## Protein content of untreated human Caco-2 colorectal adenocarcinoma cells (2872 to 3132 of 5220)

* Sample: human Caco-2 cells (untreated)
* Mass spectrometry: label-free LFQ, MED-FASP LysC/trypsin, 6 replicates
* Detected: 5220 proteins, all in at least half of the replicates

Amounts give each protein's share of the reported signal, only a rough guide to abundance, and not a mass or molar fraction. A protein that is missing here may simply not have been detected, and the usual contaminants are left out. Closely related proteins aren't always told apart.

| symbol | accession | protein | share (ppm) | detected in |
| --- | --- | --- | --- | --- |
| PPP2R5A | Q15172 | Serine/threonine-protein phosphatase 2A 56 kDa regulatory subunit alpha isoform | 32 | 6/6 |
| TUBAL3 | A6NHL2 | Tubulin alpha chain-like 3 | 32 | 6/6 |
| MICAL3 | Q7RTP6 | [F-actin]-monooxygenase MICAL3 | 32 | 6/6 |
| NCEH1 | Q6PIU2 | Neutral cholesterol ester hydrolase 1 | 32 | 6/6 |
| CMBL | Q96DG6 | Carboxymethylenebutenolidase homolog | 32 | 6/6 |
| DNAJC5 | Q9H3Z4 | DnaJ homolog subfamily C member 5 | 32 | 6/6 |
| CBLC | Q9ULV8 | E3 ubiquitin-protein ligase CBL-C | 32 | 6/6 |
| SNAPIN | O95295 | SNARE-associated protein Snapin | 32 | 6/6 |
| TSC2 | P49815 | Tuberin | 32 | 6/6 |
| RRM2 | P31350 | Ribonucleoside-diphosphate reductase subunit M2 | 32 | 6/6 |
| SUN1 | O94901 | SUN domain-containing protein 1 | 32 | 6/6 |
| AK1 | P00568 | Adenylate kinase isoenzyme 1 | 32 | 6/6 |
| NMES1 | Q9C002 | Normal mucosa of esophagus-specific gene 1 protein | 32 | 6/6 |
| COL6A1 | P12109 | Collagen alpha-1(VI) chain | 32 | 6/6 |
| KLC2 | Q9H0B6 | Kinesin light chain 2 | 32 | 6/6 |
| YTHDC1 | Q96MU7 | YTH domain-containing protein 1 | 32 | 6/6 |
| ALDH1L1 | O75891 | Cytosolic 10-formyltetrahydrofolate dehydrogenase | 32 | 6/6 |
| FMNL2 | Q96PY5 | Formin-like protein 2 | 32 | 6/6 |
| ANKS1A | Q92625 | Ankyrin repeat and SAM domain-containing protein 1A | 32 | 6/6 |
| SLC35A4 | L0R6Q1 | SLC35A4 upstream open reading frame protein | 32 | 6/6 |
| COPG2 | Q9UBF2 | Coatomer subunit gamma-2 | 32 | 6/6 |
| TPX2 | Q9ULW0 | Targeting protein for Xklp2 | 32 | 6/6 |
| NOL4L | Q96MY1 | Nucleolar protein 4-like | 32 | 6/6 |
| AFF4 | Q9UHB7 | AF4/FMR2 family member 4 | 32 | 6/6 |
| NUFIP2 | Q7Z417 | FMR1-interacting protein NUFIP2 | 32 | 6/6 |
| ARIH1 | Q9Y4X5 | E3 ubiquitin-protein ligase ARIH1 | 32 | 6/6 |
| NELFB | Q8WX92 | Negative elongation factor B | 32 | 6/6 |
| RFLNA | Q6ZTI6 | Refilin-A | 32 | 6/6 |
| PHAX | Q9H814 | Phosphorylated adapter RNA export protein | 32 | 6/6 |
| HEATR1 | Q9H583 | HEAT repeat-containing protein 1 | 32 | 6/6 |
| WBP2 | Q969T9 | WW domain-binding protein 2 | 32 | 5/6 |
| EIF2B3 | Q9NR50 | Translation initiation factor eIF2B subunit gamma | 32 | 6/6 |
| TXN2 | Q99757 | Thioredoxin, mitochondrial | 32 | 6/6 |
| TMEM109 | Q9BVC6 | Voltage-gated monoatomic cation channel TMEM109 | 32 | 6/6 |
| PAPOLA | P51003 | Poly(A) polymerase alpha | 32 | 6/6 |
| UBTF | P17480 | Nucleolar transcription factor 1 | 31 | 6/6 |
| RELCH | Q9P260 | RAB11-binding protein RELCH | 31 | 6/6 |
| TOMM7 | Q9P0U1 | Mitochondrial import receptor subunit TOM7 homolog | 31 | 5/6 |
| PHYH | O14832 | Phytanoyl-CoA dioxygenase, peroxisomal | 31 | 6/6 |
| MRPS26 | Q9BYN8 | Small ribosomal subunit protein mS26 | 31 | 6/6 |
| LAS1L | Q9Y4W2 | Ribosomal biogenesis protein LAS1L | 31 | 6/6 |
| SERINC1 | Q9NRX5 | Serine incorporator 1 | 31 | 6/6 |
| BPTF | Q12830 | Nucleosome-remodeling factor subunit BPTF | 31 | 6/6 |
| SIK3 | Q9Y2K2 | Serine/threonine-protein kinase SIK3 | 31 | 6/6 |
| PPP4R3A | Q6IN85 | Serine/threonine-protein phosphatase 4 regulatory subunit 3A | 31 | 6/6 |
| TMF1 | P82094 | TATA element modulatory factor | 31 | 6/6 |
| FIP1L1 | Q6UN15 | Pre-mRNA 3'-end-processing factor FIP1 | 31 | 6/6 |
| PBRM1 | Q86U86 | Protein polybromo-1 | 31 | 6/6 |
| NELFE | P18615 | Negative elongation factor E | 31 | 6/6 |
| RALA | P11233 | Ras-related protein Ral-A | 31 | 6/6 |
| STAM | Q92783 | Signal transducing adapter molecule 1 | 31 | 6/6 |
| HNF1A | P20823 | Hepatocyte nuclear factor 1-alpha | 31 | 6/6 |
| GIPC1 | O14908 | PDZ domain-containing protein GIPC1 | 31 | 6/6 |
| SUGCT | Q9HAC7 | Succinyl-CoA:glutarate CoA-transferase | 31 | 6/6 |
| GTF2F1 | P35269 | General transcription factor IIF subunit 1 | 31 | 6/6 |
| FTO | Q9C0B1 | Alpha-ketoglutarate-dependent dioxygenase FTO | 31 | 6/6 |
| SAP30BP | Q9UHR5 | SAP30-binding protein | 31 | 6/6 |
| PROM1 | O43490 | Prominin-1 | 31 | 6/6 |
| NECAP1 | Q8NC96 | Adaptin ear-binding coat-associated protein 1 | 31 | 6/6 |
| EP400 | Q96L91 | E1A-binding protein p400 | 31 | 6/6 |
| MRPL45 | Q9BRJ2 | Large ribosomal subunit protein mL45 | 31 | 6/6 |
| TRAFD1 | O14545 | TRAF-type zinc finger domain-containing protein 1 | 31 | 6/6 |
| EXOC7 | Q9UPT5 | Exocyst complex component 7 | 31 | 6/6 |
| UBQLN2 | Q9UHD9 | Ubiquilin-2 | 31 | 6/6 |
| POLR3C | Q9BUI4 | DNA-directed RNA polymerase III subunit RPC3 | 31 | 6/6 |
| PGGT1B | P53609 | Geranylgeranyl transferase type-1 subunit beta | 31 | 6/6 |
| YIPF2 | Q9BWQ6 | Protein YIPF2 | 31 | 6/6 |
| SLC17A5 | Q9NRA2 | Sialin | 31 | 6/6 |
| SLC41A3 | Q96GZ6 | Solute carrier family 41 member 3 | 31 | 6/6 |
| HSBP1 | O75506 | Heat shock factor-binding protein 1 | 31 | 6/6 |
| GGPS1 | O95749 | Geranylgeranyl pyrophosphate synthase | 31 | 6/6 |
| ARPC1B | O15143 | Actin-related protein 2/3 complex subunit 1B | 31 | 6/6 |
| CWC15 | Q9P013 | Spliceosome-associated protein CWC15 homolog | 31 | 6/6 |
| AP1M2 | Q9Y6Q5 | AP-1 complex subunit mu-2 | 31 | 6/6 |
| PPP2R1B | P30154 | Serine/threonine-protein phosphatase 2A 65 kDa regulatory subunit A beta isoform | 31 | 6/6 |
| EMG1 | Q92979 | Ribosomal RNA small subunit methyltransferase NEP1 | 31 | 6/6 |
| ARL6IP4 | Q66PJ3 | ADP-ribosylation factor-like protein 6-interacting protein 4 | 31 | 6/6 |
| PPP5C | P53041 | Serine/threonine-protein phosphatase 5 | 31 | 6/6 |
| NOL10 | Q9BSC4 | Nucleolar protein 10 | 31 | 6/6 |
| PSEN1 | P49768 | Presenilin-1 | 31 | 6/6 |
| IQSEC1 | Q6DN90 | IQ motif and SEC7 domain-containing protein 1 | 30 | 6/6 |
| MRPS23 | Q9Y3D9 | Small ribosomal subunit protein mS23 | 30 | 6/6 |
| RAB11FIP5 | Q9BXF6 | Rab11 family-interacting protein 5 | 30 | 6/6 |
| PPWD1 | Q96BP3 | Peptidylprolyl isomerase domain and WD repeat-containing protein 1 | 30 | 6/6 |
| VBP1 | P61758 | Prefoldin subunit 3 | 30 | 6/6 |
| MICOS13 | Q5XKP0 | MICOS complex subunit MIC13 | 30 | 6/6 |
| SNRPB2 | P08579 | U2 small nuclear ribonucleoprotein B'' | 30 | 6/6 |
| RNPS1 | Q15287 | RNA-binding protein with serine-rich domain 1 | 30 | 6/6 |
| PCTP | Q9UKL6 | Phosphatidylcholine transfer protein | 30 | 6/6 |
| TMEM30B | Q3MIR4 | Cell cycle control protein 50B | 30 | 6/6 |
| TMBIM1 | Q969X1 | Protein lifeguard 3 | 30 | 6/6 |
| ALG2 | Q9H553 | Alpha-1,3/1,6-mannosyltransferase ALG2 | 30 | 6/6 |
| OGT | O15294 | UDP-N-acetylglucosamine--peptide N-acetylglucosaminyltransferase 110 kDa subunit | 30 | 6/6 |
| ELAC2 | Q9BQ52 | Zinc phosphodiesterase ELAC protein 2 | 30 | 6/6 |
| AIG1 | Q9NVV5 | Androgen-induced gene 1 protein | 30 | 6/6 |
| PHF3 | Q92576 | PHD finger protein 3 | 30 | 6/6 |
| ATP8B1 | O43520 | Phospholipid-transporting ATPase IC | 30 | 6/6 |
| RBM10 | P98175 | RNA-binding protein 10 | 30 | 6/6 |
| PPAN | Q9NQ55 | Suppressor of SWI4 1 homolog | 30 | 6/6 |
| RAB12 | Q6IQ22 | Ras-related protein Rab-12 | 30 | 6/6 |
| GGA1 | Q9UJY5 | ADP-ribosylation factor-binding protein GGA1 | 30 | 6/6 |
| SRSF5 | Q13243 | Serine/arginine-rich splicing factor 5 | 30 | 6/6 |
| ITGA2 | P17301 | Integrin alpha-2 | 30 | 6/6 |
| AMN | Q9BXJ7 | Protein amnionless | 30 | 6/6 |
| CWC22 | Q9HCG8 | Pre-mRNA-splicing factor CWC22 homolog | 30 | 6/6 |
| PPP1R9B | Q96SB3 | Neurabin-2 | 30 | 6/6 |
| EXOC3 | O60645 | Exocyst complex component 3 | 30 | 6/6 |
| WDR13 | Q9H1Z4 | WD repeat-containing protein 13 | 30 | 6/6 |
| EIF4EBP2 | Q13542 | Eukaryotic translation initiation factor 4E-binding protein 2 | 30 | 5/6 |
| DDX41 | Q9UJV9 | Probable ATP-dependent RNA helicase DDX41 | 30 | 6/6 |
| RNMT | O43148 | mRNA cap guanine-N(7) methyltransferase | 30 | 6/6 |
| EXOSC3 | Q9NQT5 | Exosome complex component RRP40 | 30 | 6/6 |
| RNF170 | Q96K19 | E3 ubiquitin-protein ligase RNF170 | 30 | 6/6 |
| NDUFB11 | Q9NX14 | NADH dehydrogenase [ubiquinone] 1 beta subcomplex subunit 11, mitochondrial | 30 | 6/6 |
| PAF1 | Q8N7H5 | RNA polymerase II-associated factor 1 homolog | 30 | 6/6 |
| MRPS7 | Q9Y2R9 | Small ribosomal subunit protein uS7m | 30 | 6/6 |
| SHROOM2 | Q13796 | Protein Shroom2 | 30 | 6/6 |
| TRIM4 | Q9C037 | E3 ubiquitin-protein ligase TRIM4 | 30 | 6/6 |
| TBRG4 | Q969Z0 | FAST kinase domain-containing protein 4 | 30 | 6/6 |
| DNAAF5 | Q86Y56 | Dynein axonemal assembly factor 5 | 30 | 6/6 |
| CHD1L | Q86WJ1 | Chromodomain-helicase-DNA-binding protein 1-like | 30 | 6/6 |
| CLU | P10909 | Clusterin | 30 | 6/6 |
| EDC3 | Q96F86 | Enhancer of mRNA-decapping protein 3 | 30 | 6/6 |
| FERMT1 | Q9BQL6 | Fermitin family homolog 1 | 30 | 6/6 |
| SNX30 | Q5VWJ9 | Sorting nexin-30 | 29 | 6/6 |
| KIF3A | Q9Y496 | Kinesin-like protein KIF3A | 29 | 6/6 |
| BLTP1 | Q2LD37 | Bridge-like lipid transfer protein family member 1 | 29 | 6/6 |
| RSAD1 | Q9HA92 | Radical S-adenosyl methionine domain-containing protein 1, mitochondrial | 29 | 6/6 |
| HIF1AN | Q9NWT6 | Hypoxia-inducible factor 1-alpha inhibitor | 29 | 6/6 |
| HPN | P05981 | Serine protease hepsin | 29 | 6/6 |
| CDCP1 | Q9H5V8 | CUB domain-containing protein 1 | 29 | 6/6 |
| YY1 | P25490 | Transcriptional repressor protein YY1 | 29 | 6/6 |
| RPL30 | P62888 | Large ribosomal subunit protein eL30 | 29 | 5/6 |
| SGTA | O43765 | Small glutamine-rich tetratricopeptide repeat-containing protein alpha | 29 | 6/6 |
| PTPRJ | Q12913 | Receptor-type tyrosine-protein phosphatase eta | 29 | 6/6 |
| FER | P16591 | Tyrosine-protein kinase Fer | 29 | 6/6 |
| HSPE1-MOB4 | S4R3N1 | 10 kDa heat shock protein, mitochondrial | 29 | 6/6 |
| ROCK1 | Q13464 | Rho-associated protein kinase 1 | 29 | 6/6 |
| TMEM87A | Q8NBN3 | Transmembrane protein 87A | 29 | 6/6 |
| MPZL1 | O95297 | Myelin protein zero-like protein 1 | 29 | 6/6 |
| NUDT16L1 | Q9BRJ7 | Tudor-interacting repair regulator protein | 29 | 6/6 |
| CPQ | Q9Y646 | Carboxypeptidase Q | 29 | 6/6 |
| MARS2 | Q96GW9 | Methionine--tRNA ligase, mitochondrial | 29 | 6/6 |
| FBXW9 | Q5XUX1 | F-box/WD repeat-containing protein 9 | 29 | 6/6 |
| IK | Q13123 | Protein Red | 29 | 6/6 |
| MDN1 | Q9NU22 | Midasin | 29 | 6/6 |
| MICOS10 | Q5TGZ0 | MICOS complex subunit MIC10 | 29 | 6/6 |
| COX11 | Q9Y6N1 | Cytochrome c oxidase assembly protein COX11, mitochondrial | 29 | 5/6 |
| CDK5 | Q00535 | Cyclin-dependent kinase 5 | 29 | 6/6 |
| ZNF512B | Q96KM6 | Zinc finger protein 512B | 29 | 6/6 |
| UBE3A | Q05086 | Ubiquitin-protein ligase E3A | 29 | 6/6 |
| RPS6KA4 | O75676 | Ribosomal protein S6 kinase alpha-4 | 29 | 6/6 |
| PARL | Q9H300 | Presenilin-associated rhomboid-like protein, mitochondrial | 29 | 6/6 |
| SLC4A1AP | Q9BWU0 | Kanadaptin | 29 | 6/6 |
| CUL9 | Q8IWT3 | Cullin-9 | 29 | 6/6 |
| TOR1AIP1 | Q5JTV8 | Torsin-1A-interacting protein 1 | 29 | 6/6 |
| UBL4A | P11441 | Ubiquitin-like protein 4A | 29 | 6/6 |
| UBXN6 | Q9BZV1 | UBX domain-containing protein 6 | 29 | 6/6 |
| ARFGAP3 | Q9NP61 | ADP-ribosylation factor GTPase-activating protein 3 | 29 | 6/6 |
| SMAP | O00193 | Small acidic protein | 29 | 6/6 |
| ISOC2 | Q96AB3 | Isochorismatase domain-containing protein 2 | 29 | 6/6 |
| RHOT1 | Q8IXI2 | Mitochondrial Rho GTPase 1 | 29 | 6/6 |
| FHIP1B | Q8N612 | FHF complex subunit HOOK-interacting protein 1B | 29 | 6/6 |
| CD59 | P13987 | CD59 glycoprotein | 29 | 6/6 |
| TACC1 | O75410 | Transforming acidic coiled-coil-containing protein 1 | 29 | 6/6 |
| BAG3 | O95817 | BAG family molecular chaperone regulator 3 | 29 | 6/6 |
| CNOT11 | Q9UKZ1 | CCR4-NOT transcription complex subunit 11 | 29 | 6/6 |
| SRP19 | P09132 | Signal recognition particle 19 kDa protein | 29 | 6/6 |
| CHCHD4 | Q8N4Q1 | Mitochondrial intermembrane space import and assembly protein 40 | 29 | 6/6 |
| PLCB1 | Q9NQ66 | 1-phosphatidylinositol 4,5-bisphosphate phosphodiesterase beta-1 | 29 | 6/6 |
| PARVA | Q9NVD7 | Alpha-parvin | 29 | 6/6 |
| RRP9 | O43818 | U3 small nucleolar RNA-interacting protein 2 | 29 | 6/6 |
| DERA | Q9Y315 | Deoxyribose-phosphate aldolase | 29 | 6/6 |
| CDS1 | Q92903 | Phosphatidate cytidylyltransferase 1 | 29 | 6/6 |
| CTSS | P25774 | Cathepsin S | 29 | 6/6 |
| NCOA5 | Q9HCD5 | Nuclear receptor coactivator 5 | 29 | 6/6 |
| CCDC93 | Q567U6 | Coiled-coil domain-containing protein 93 | 29 | 6/6 |
| HYI | Q5T013 | Putative hydroxypyruvate isomerase | 29 | 6/6 |
| CDAN1 | Q8IWY9 | Codanin-1 | 29 | 6/6 |
| PRPS2 | P11908 | Ribose-phosphate pyrophosphokinase 2 | 29 | 6/6 |
| PPFIBP1 | Q86W92 | Liprin-beta-1 | 29 | 6/6 |
| GIT1 | Q9Y2X7 | ARF GTPase-activating protein GIT1 | 29 | 6/6 |
| EIF4E2 | O60573 | Eukaryotic translation initiation factor 4E type 2 | 29 | 5/6 |
| AP3S1 | Q92572 | AP-3 complex subunit sigma-1 | 28 | 6/6 |
| MSH6 | P52701 | DNA mismatch repair protein Msh6 | 28 | 6/6 |
| RICTOR | Q6R327 | Rapamycin-insensitive companion of mTOR | 28 | 6/6 |
| CPSF2 | Q9P2I0 | Cleavage and polyadenylation specificity factor subunit 2 | 28 | 6/6 |
| RNF126 | Q9BV68 | E3 ubiquitin-protein ligase RNF126 | 28 | 6/6 |
| PEX16 | Q9Y5Y5 | Peroxisomal membrane protein PEX16 | 28 | 6/6 |
| PRCC | Q92733 | Proline-rich protein PRCC | 28 | 6/6 |
| ACSL4 | O60488 | Long-chain-fatty-acid--CoA ligase 4 | 28 | 6/6 |
| VPS33B | Q9H267 | Vacuolar protein sorting-associated protein 33B | 28 | 6/6 |
| VMA22 | Q96NT0 | Vacuolar ATPase assembly protein VMA22 | 28 | 5/6 |
| IRGQ | Q8WZA9 | Immunity-related GTPase family Q protein | 28 | 6/6 |
| SPTBN2 | O15020 | Spectrin beta chain, non-erythrocytic 2 | 28 | 6/6 |
| ZDHHC5 | Q9C0B5 | Palmitoyltransferase ZDHHC5 | 28 | 6/6 |
| QRICH1 | Q2TAL8 | Transcriptional regulator QRICH1 | 28 | 6/6 |
| TAF10 | Q12962 | Transcription initiation factor TFIID subunit 10 | 28 | 6/6 |
| BPNT2 | Q9NX62 | Golgi-resident adenosine 3',5'-bisphosphate 3'-phosphatase | 28 | 6/6 |
| CDIPT | O14735 | CDP-diacylglycerol--inositol 3-phosphatidyltransferase | 28 | 5/6 |
| MAIP1 | Q8WWC4 | m-AAA protease-interacting protein 1, mitochondrial | 28 | 6/6 |
| GRSF1 | Q12849 | G-rich sequence factor 1 | 28 | 6/6 |
| DOLPP1 | Q86YN1 | Dolichyldiphosphatase 1 | 28 | 5/6 |
| RBM26 | Q5T8P6 | RNA-binding protein 26 | 28 | 6/6 |
| SMNDC1 | O75940 | Survival of motor neuron-related-splicing factor 30 | 28 | 6/6 |
| LUC7L3 | O95232 | Luc7-like protein 3 | 28 | 6/6 |
| FHIP2A | Q5W0V3 | FHF complex subunit HOOK interacting protein 2A | 28 | 6/6 |
| RBBP7 | Q16576 | Histone-binding protein RBBP7 | 28 | 6/6 |
| DERL1 | Q9BUN8 | Derlin-1 | 28 | 6/6 |
| CUL4A | Q13619 | Cullin-4A | 28 | 6/6 |
| MEPCE | Q7L2J0 | 7SK snRNA methylphosphate capping enzyme | 28 | 6/6 |
| CSTF1 | Q05048 | Cleavage stimulation factor subunit 1 | 28 | 6/6 |
| ATP6V1D | Q9Y5K8 | V-type proton ATPase subunit D | 28 | 6/6 |
| LAMB2 | P55268 | Laminin subunit beta-2 | 28 | 6/6 |
| GALNS | P34059 | N-acetylgalactosamine-6-sulfatase | 28 | 6/6 |
| SNAP29 | O95721 | Synaptosomal-associated protein 29 | 28 | 6/6 |
| SPTLC2 | O15270 | Serine palmitoyltransferase 2 | 28 | 6/6 |
| GPT2 | Q8TD30 | Alanine aminotransferase 2 | 28 | 6/6 |
| DOCK7 | Q96N67 | Dedicator of cytokinesis protein 7 | 28 | 6/6 |
| UTP20 | O75691 | Small subunit processome component 20 homolog | 28 | 6/6 |
| NT5C2 | P49902 | Cytosolic purine 5'-nucleotidase | 28 | 6/6 |
| STMN1 | P16949 | Stathmin | 28 | 6/6 |
| PAXBP1 | Q9Y5B6 | PAX3- and PAX7-binding protein 1 | 28 | 6/6 |
| RRP8 | O43159 | Ribosomal RNA-processing protein 8 | 28 | 6/6 |
| LETMD1 | Q6P1Q0 | LETM1 domain-containing protein 1 | 28 | 6/6 |
| TMEM11 | P17152 | Transmembrane protein 11, mitochondrial | 28 | 5/6 |
| HEATR3 | Q7Z4Q2 | HEAT repeat-containing protein 3 | 28 | 6/6 |
| DPEP1 | P16444 | Dipeptidase 1 | 28 | 6/6 |
| CASP4 | P49662 | Caspase-4 | 28 | 6/6 |
| GRK2 | P25098 | Beta-adrenergic receptor kinase 1 | 28 | 6/6 |
| TMLHE | Q9NVH6 | Trimethyllysine dioxygenase, mitochondrial | 28 | 6/6 |
| RPUSD2 | Q8IZ73 | Pseudouridylate synthase RPUSD2 | 28 | 6/6 |
| NMI | Q13287 | N-myc-interactor | 27 | 6/6 |
| MRPL37 | Q9BZE1 | Large ribosomal subunit protein mL37 | 27 | 6/6 |
| RRS1 | Q15050 | Ribosome biogenesis regulatory protein homolog | 27 | 6/6 |
| NUP54 | Q7Z3B4 | Nucleoporin p54 | 27 | 6/6 |
| ZNF346 | Q9UL40 | Zinc finger protein 346 | 27 | 6/6 |
| PLCD1 | P51178 | 1-phosphatidylinositol 4,5-bisphosphate phosphodiesterase delta-1 | 27 | 6/6 |
| SPCS3 | P61009 | Signal peptidase complex subunit 3 | 27 | 6/6 |
| PLPP1 | O14494 | Phospholipid phosphatase 1 | 27 | 6/6 |
| DCTD | P32321 | Deoxycytidylate deaminase | 27 | 6/6 |
| PIKFYVE | Q9Y2I7 | 1-phosphatidylinositol 3-phosphate 5-kinase | 27 | 6/6 |
| PLCD3 | Q8N3E9 | 1-phosphatidylinositol 4,5-bisphosphate phosphodiesterase delta-3 | 27 | 6/6 |
| GALNT1 | Q10472 | Polypeptide N-acetylgalactosaminyltransferase 1 | 27 | 6/6 |
| UGT8 | Q16880 | 2-hydroxyacylsphingosine 1-beta-galactosyltransferase | 27 | 6/6 |
| CCT6B | Q92526 | T-complex protein 1 subunit zeta-2 | 27 | 3/6 |
| FKBP10 | Q96AY3 | Peptidyl-prolyl cis-trans isomerase FKBP10 | 27 | 6/6 |
| ALG5 | Q9Y673 | Dolichyl-phosphate beta-glucosyltransferase | 27 | 6/6 |
| RREB1 | Q92766 | Ras-responsive element-binding protein 1 | 27 | 6/6 |
| CCDC90B | Q9GZT6 | Coiled-coil domain-containing protein 90B, mitochondrial | 27 | 6/6 |
| PELO | Q9BRX2 | Protein pelota homolog | 27 | 6/6 |
| VWA8 | A3KMH1 | von Willebrand factor A domain-containing protein 8 | 27 | 6/6 |
| NUP50 | Q9UKX7 | Nuclear pore complex protein Nup50 | 27 | 6/6 |
| NF1 | P21359 | Neurofibromin | 27 | 6/6 |
| MRTFB | Q9ULH7 | Myocardin-related transcription factor B | 27 | 6/6 |
| RNF7 | Q9UBF6 | RING-box protein 2 | 27 | 6/6 |
| ACTR10 | Q9NZ32 | Actin-related protein 10 | 27 | 6/6 |
| SLC7A5 | Q01650 | Large neutral amino acids transporter small subunit 1 | 27 | 6/6 |
| ENPP1 | P22413 | Ectonucleotide pyrophosphatase/phosphodiesterase family member 1 | 27 | 6/6 |
| RBM17 | Q96I25 | Splicing factor 45 | 27 | 6/6 |
| ELF1 | P32519 | ETS-related transcription factor Elf-1 | 27 | 6/6 |